Title: StAR-related lipid transfer protein 7, mitochondrial (Stard7) in Mus musculus

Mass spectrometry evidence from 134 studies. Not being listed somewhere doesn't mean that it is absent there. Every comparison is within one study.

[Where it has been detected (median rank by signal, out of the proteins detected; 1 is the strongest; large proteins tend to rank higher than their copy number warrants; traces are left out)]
- soleus muscle [#1500 of 4800 (3 studies, 410 to 2300)]
- MIN6 cells [#2100 of 8300 (1 study)]
- immortalized macrophages [#1900 of 4900 (1 study)]
- lens fiber cells [#1500 of 2400 (1 study)]
- cardiomyocytes [#2300 of 5800 (2 studies, 2100 to 2600)]
- kidney tubules [#2700 of 6100 (2 studies, 2600 to 2700)]
- kidney glomerulus [#3200 of 8800 (1 study)]
- midbrain [#2600 of 5100 (1 study)]
- late 2-cell embryo [#2700 of 5200 (2 studies, 2300 to 3100)]
- MII oocytes [#2700 of 5200 (2 studies, 2600 to 2800)]
- heart left ventricle [#2700 of 5100 (2 studies, 2000 to 3500)]
- Th17 cells [#3000 of 6000 (1 study)]
- thoracic aorta [#3400 of 7900 (1 study)]
- quadriceps muscle [#2700 of 4700 (2 studies, 2400 to 3000)]
- late 1-cell embryo [#2800 of 5200 (2 studies, 2600 to 3100)]
- BV-2 cells [#3100 of 6100 (2 studies, 2700 to 3500)]
- brown adipose tissue [#3400 of 7000 (2 studies, 2800 to 3900)]
- hippocampal neurons [#3400 of 7300 (2 studies, 3100 to 3800)]
- left ventricle [#2800 of 5000 (2 studies, 2800 to 2900)]
- cortex [#3300 of 6700 (1 study)]
- astrocytes [#3300 of 6200 (1 study)]
- heart [#3000 of 4800 (11 studies, middle half 2200 to 3200)]
- right ventricle [#3000 of 4800 (2 studies, 2800 to 3300)]
- leukemia stem cells [#3400 of 6100 (2 studies, 2300 to 4600)]
- activated CD4+ T cells [#2900 of 4400 (1 study)]
- hippocampus [#3800 of 7100 (6 studies, 2800 to 5100)]
- cortical neurons [#3800 of 6900 (3 studies, 3000 to 3900)]
- large intestine [#3900 of 7300 (1 study)]
- cultured hippocampal neurons [#3100 of 4400 (1 study)]
- brain [#4100 of 7500 (11 studies, middle half 3000 to 5000)]
- primary myoblasts [#3700 of 6000 (1 study)]
- pancreas [#4100 of 7400 (2 studies, 3900 to 4400)]
- IMG microglial cells [#4200 of 7800 (2 studies, 4200 to 4300)]
- small intestine epithelium [#3400 of 4900 (1 study)]
- cerebellum [#3900 of 6600 (3 studies, 3500 to 4500)]
- neural retina [#3500 of 5300 (1 study)]
- glomerulus [#4100 of 7200 (2 studies, 3600 to 4700)]
- splenic red pulp macrophages [#3900 of 6400 (1 study)]
- striatum [#4000 of 6500 (3 studies, 2700 to 6100)]
- jejunum [#4400 of 7600 (2 studies, 3600 to 5100)]
- spinal cord stem cell cultures [#4400 of 7700 (1 study)]
- stomach [#4300 of 7100 (1 study)]
- liver [#4200 of 6700 (16 studies, middle half 3300 to 4500)]
- retina [#4000 of 6100 (5 studies, 1500 to 5300)]
- hypothalamus [#4300 of 6700 (2 studies, 3700 to 5000)]
- thalamus [#5000 of 8800 (1 study)]
- CD4+ T cells [#4600 of 7400 (3 studies, 4400 to 4700)]
- colon epithelium (Mus musculus with Citrobacter rodentium) [#4200 of 6300 (1 study)]
- primary neurons [#5100 of 9200 (1 study)]
- testis [#5100 of 8900 (2 studies, 4600 to 5500)]
- embryonic fibroblasts [#4900 of 8300 (4 studies, 4700 to 5800)]
- blood progenitor cells [#4900 of 8300 (1 study)]
- subcutaneous adipose tissue [#5000 of 8700 (1 study)]
- cerebral cortex [#4500 of 7000 (3 studies, 4400 to 5200)]
- cardiac outflow tract [#4300 of 6200 (1 study)]
- kidney [#4600 of 7000 (6 studies, 2300 to 5600)]
- visceral adipose tissue [#5200 of 8700 (1 study)]
- gonadal adipose tissue [#4500 of 6400 (1 study)]
- bone marrow-derived macrophages [#5100 of 8000 (2 studies, 5000 to 5300)]
- spermatocytes [#4800 of 7000 (1 study)]
- intestinal epithelial cells [#5000 of 7300 (1 study)]
- hepatocytes [#5200 of 7700 (2 studies, 5200 to 5300)]
- CD8+ T cells [#5300 of 7800 (2 studies, 5300 to 5400)]

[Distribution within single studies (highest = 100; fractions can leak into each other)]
- heart 100, brain 64, skeletal muscle 55, liver 47, down to lung 27

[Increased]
- activated vs naive, in primary B cells from mouse lymph nodes: 2.6-fold (n=3)
- anti-IgM (40 h) vs naive, in B cells purified from lymph nodes of adult C57BL/6 mice: 1.7-fold (n=3)
- anti-IgM + anti-CD40 (40 h) vs naive, in B cells purified from lymph nodes of adult C57BL/6 mice: 1.6-fold (n=3)
- CD3/CD28 activation for 48 h vs non-stimulated, empty vector, in primary CD4+ T cells from mice transduced with an empty vector: 1.5-fold (n=4)
- CD3/CD28 stimulation for 48 h vs not stimulated, Foxk1 knockout, in CD8+ T cells from wild-type mice: 1.8-fold (n=4)
- CYLD-deficient vs wild-type, day 4 of reprogramming, in mouse embryonic fibroblasts and early iPSC colonies during reprogramming with Yamanaka factors: 1.7-fold (n=3)
- cardiac-specific Cox10 knockout vs wild type, in heart of young mice: 1.3-fold (n=5)
- hepatocyte-specific Atg7 knockout vs control, in cytoplasmic fraction of livers from 3-month-old C57BL/6 mice: 1.7-fold
- cold (5 °C) vs thermoneutral (30 °C), 3 weeks, in subcutaneous white adipose tissue of male C57BL/6J mice: 1.7-fold (n=5)
- hypoxia vs normoxia, wild type, in murine T cells: 1.7-fold (n=4)

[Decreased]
- Eif4a1 knockout vs wild type, in splenic B cells from Cd23-cre mice activated for 24 h on CD40L-expressing feeder cells with IL-4: 2-fold (n=3)
- rapamycin vs no rapamycin, both with anti-IgM + anti-CD40 + IL-4, in primary B cells from mouse lymph nodes, activated in culture: 4-fold (n=3)
- LPS (24 h) vs untreated, in wild type cells, in immortalized adult-derived mouse microglial (IMG) cells: 1.5-fold (n=3)
- Ndufs4 knockout vs non-targeting control, in allograft tumors of mouse melanoma cells grown in C57BL/6 mice: 1.5-fold (n=4)
- postnatal day 15 vs day 10, in oocytes isolated from mouse ovaries: 5-fold (n=6)
- cerulein-induced acute pancreatitis vs sham, in pancreas of mice: 1.6-fold (n=6)

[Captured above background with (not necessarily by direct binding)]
- APEX2-CDK3 proximity labeling vs control AAV, in biotin-phenol proximity-labeled streptavidin pull-downs from AAV-infected primary mouse cortical neurons: 3.9-fold (n=3)
- probe 3aa-labelled enrichment vs no-probe control, in streptavidin enrichments from pieces of mouse liver incubated with clickable probes: 2.1-fold (n=6)

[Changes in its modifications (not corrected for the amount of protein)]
- S129 phosphorylation (Q8R1R3): pilocarpine-induced status epilepticus vs mock treatment, both 4 h after, diazepam given to both, in hippocampus of adult male C57BL/6N mice: 1.5-fold higher (n=4)